Title: Saccharomyces cerevisiae PKC1 – Protein kinase C-like 1

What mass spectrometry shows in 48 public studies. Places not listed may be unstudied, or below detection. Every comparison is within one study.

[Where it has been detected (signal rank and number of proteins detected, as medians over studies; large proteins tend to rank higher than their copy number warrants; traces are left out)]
  meiotic cells: rank 1500 of 2600 (1 study)
  cultured cells: rank 1800 of 3700 (41 studies, middle half 1400 to 2000)

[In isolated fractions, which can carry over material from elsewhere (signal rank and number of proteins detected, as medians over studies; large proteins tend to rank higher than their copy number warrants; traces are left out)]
  cultured cells, carbonate-washed membranes: rank 440 of 2900 (1 study)
  cultured cells, crude membranes: rank 590 of 3500 (1 study)
  cultured cells, ER membranes, Rtn1 immunoisolation: rank 570 of 2300 (1 study)
  cultured cells, ER membranes, Elo3 immunoisolation: rank 580 of 2100 (1 study)
  cultured cells, chromatin: rank 880 of 4300 (2 studies, 630 to 1100)
  cultured cells, 78,000 g pellet: rank 750 of 2800 (1 study)
  cultured cells, 24,000 g pellet: rank 1000 of 3400 (1 study)

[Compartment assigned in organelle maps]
  cytosol: yeast cells

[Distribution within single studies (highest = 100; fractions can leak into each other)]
  fractions of cultured cells: carbonate-washed membranes 100, crude membranes 72, ER membranes, Rtn1 immunoisolation 62, whole 55
  fractions of cultured cells: 78,000 g pellet 100, 12,000 g pellet 85, 24,000 g pellet 80, 6,000 g pellet 71, down to 1,000 g pellet 30

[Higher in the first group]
  Saccharomyces cerevisiae chemostat cultures at dilution rate 0.2 per hour; nitrogen limitation (C/N 30) vs carbon limitation: 1.9x (n=2)
  Saccharomyces cerevisiae chemostat cultures at dilution rate 0.2 per hour; nitrogen limitation (C/N 50) vs carbon limitation: 2.6x (n=2)
  Saccharomyces cerevisiae chemostat cultures at dilution rate 0.2 per hour; nitrogen limitation (C/N 115) vs carbon limitation: 3.1x (n=2)

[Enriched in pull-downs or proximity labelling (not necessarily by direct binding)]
  TAP pull-downs from Saccharomyces cerevisiae BY4741 cells grown in YPD; Prp43-TAP pull-down vs untagged control pull-down: quantified only in Prp43-TAP (n=4)

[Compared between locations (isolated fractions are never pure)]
  Saccharomyces cerevisiae cells expressing Elo3 bait grown in SCD complete medium; Elo3-isolated ER membranes vs whole cell lysate: 2.5x higher (n=3)
  Saccharomyces cerevisiae cells expressing Rtn1 bait grown in SCD complete medium; Rtn1-isolated ER membranes vs whole cell lysate: 2.4x higher (n=3)

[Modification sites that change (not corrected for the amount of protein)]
  S566 phosphorylation (P24583): Saccharomyces cerevisiae wild-type cells grown in synthetic dextrose complete medium; nitrogen starvation vs exponential growth, wild type: 1.5x lower (n=6)
  S567 phosphorylation (P24583): Saccharomyces cerevisiae wild-type cells grown in synthetic dextrose complete medium; nitrogen starvation vs exponential growth, wild type: 2.1x lower (n=6)
  S609 phosphorylation (P24583): W303 Saccharomyces cerevisiae cells synchronized in G1 with alpha factor and released; nocodazole mitotic arrest (90 min) vs early S-phase (30 min) after release from G1: 1.4x higher (n=3)
  S609 phosphorylation (P24583): Saccharomyces cerevisiae cells grown in SD medium; 8 days of starvation vs exponential growth, both untreated: quantified only in day 8 untreated (n=3)
  S623 phosphorylation (P24583): Saccharomyces cerevisiae cells grown in SD medium; 8 days of starvation vs exponential growth, both untreated: quantified only in day 8 untreated (n=3)
  S623 phosphorylation (P24583): Saccharomyces cerevisiae wild-type cells grown in synthetic dextrose complete medium; nitrogen starvation vs exponential growth, wild type: 2.8x lower (n=6)
  S623 phosphorylation (P24583): Saccharomyces cerevisiae BY4741 cells; starvation vs exponential growth: 11x lower (n=2)
  S750 phosphorylation (P24583): Saccharomyces cerevisiae cells grown in SD medium; 8 days of starvation vs exponential growth, both untreated: 2.7x higher (n=3)
  S761 phosphorylation (P24583): Saccharomyces cerevisiae cells grown in SD medium; 8 days of starvation vs exponential growth, both untreated: 3.4x lower (n=3)
  S761 phosphorylation (P24583): Saccharomyces cerevisiae BY4741 cells; starvation vs exponential growth: 4.4x lower (n=2)
  S772 phosphorylation (P24583): Saccharomyces cerevisiae cells grown in synthetic dextrose complete medium; rapamycin for 1 h vs untreated, in npr1 deletion cells: 1.6x higher (n=3)
  S772 phosphorylation (P24583): Saccharomyces cerevisiae wild-type cells grown in synthetic dextrose complete medium; nitrogen starvation vs exponential growth, wild type: 1.5x higher (n=6)
  S786 phosphorylation (P24583): Saccharomyces cerevisiae wild-type cells grown in synthetic dextrose complete medium; nitrogen starvation vs exponential growth, wild type: 2.6x higher (n=6)
  S93 phosphorylation (P24583): Saccharomyces cerevisiae cells grown in SD medium; 8 days of starvation vs exponential growth, both untreated: quantified only in day 8 untreated (n=3)
  T570 phosphorylation (P24583): Saccharomyces cerevisiae wild-type cells grown in synthetic dextrose complete medium; nitrogen starvation vs exponential growth, wild type: 1.8x lower (n=6)
  T626 phosphorylation (P24583): Saccharomyces cerevisiae wild-type cells grown in synthetic dextrose complete medium; nitrogen starvation vs exponential growth, wild type: 3.9x lower (n=6)
  T747 phosphorylation (P24583): Saccharomyces cerevisiae cells grown in SD medium; 8 days of starvation vs exponential growth, both untreated: quantified only in day 8 untreated (n=3)
  T785 phosphorylation (P24583): Saccharomyces cerevisiae wild-type cells grown in synthetic dextrose complete medium; nitrogen starvation vs exponential growth, wild type: 2.2x higher (n=6)